**TG 16:1_30:1**

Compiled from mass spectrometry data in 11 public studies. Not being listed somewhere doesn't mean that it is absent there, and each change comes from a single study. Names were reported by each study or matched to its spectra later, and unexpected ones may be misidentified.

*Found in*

  blood plasma (Homo sapiens): 3 studies
  blood serum (Bos taurus): 1 study
  melanoma xenograft tumor (Homo sapiens with Mus musculus): 1 study
  blood serum (Homo sapiens): 1 study
  umbilical cord blood plasma (Homo sapiens): 1 study
  MCF-7 cells (Homo sapiens): 1 study
  T-47D cells (Homo sapiens): 1 study
  A549 cells (Homo sapiens): 1 study
  bone marrow-derived macrophages (Mus musculus): 1 study
  liver (Mus musculus): 1 study

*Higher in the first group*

  TLR7 ligand (48 h) vs untreated, in bone marrow-derived macrophages from male C57BL/6J mice: quantified only in TLR7 (n=4)
  TLR9 ligand (48 h) vs untreated, in bone marrow-derived macrophages from male C57BL/6J mice: quantified only in TLR9 (n=4)
  TLR4 ligand (48 h) vs no ligand, both preloaded with acetylated LDL, in bone marrow-derived macrophages from male C57BL/6J mice: quantified only in TLR4 + AcLDL (n=4)
  TLR7 ligand (48 h) vs no ligand, both preloaded with acetylated LDL, in bone marrow-derived macrophages from male C57BL/6J mice: quantified only in TLR7 + AcLDL (n=4)
  TLR2 ligand (24 h) vs untreated, in bone marrow-derived macrophages differentiated in culture from C57BL/6J mice: 2.8x (n=4)
  TLR7 ligand (24 h) vs untreated, in bone marrow-derived macrophages differentiated in culture from C57BL/6J mice: 2.6x (n=4)
  TLR9 ligand (24 h) vs untreated, in bone marrow-derived macrophages differentiated in culture from C57BL/6J mice: 3.3x (n=4)
  TLR7 ligand (48 h) vs untreated, in bone marrow-derived macrophages differentiated in culture from C57BL/6J mice: quantified only in TLR7 48 h (n=4)
  giredestrant (2 days) vs DMSO, in human MCF-7 breast cancer cells: 1.5x (n=4)

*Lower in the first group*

  palbociclib (200 nM, 7 days) vs DMSO, in human MCF-7 breast cancer cells: 1.5x (n=4)
  giredestrant (1 nM, 7 days) vs DMSO, in human T-47D breast cancer cells: 1.8x (n=4)
  palbociclib (200 nM, 7 days) vs DMSO, in human T-47D breast cancer cells: 1.6x (n=4)
  giredestrant plus palbociclib (7 days) vs DMSO, in human T-47D breast cancer cells: 3.3x (n=4)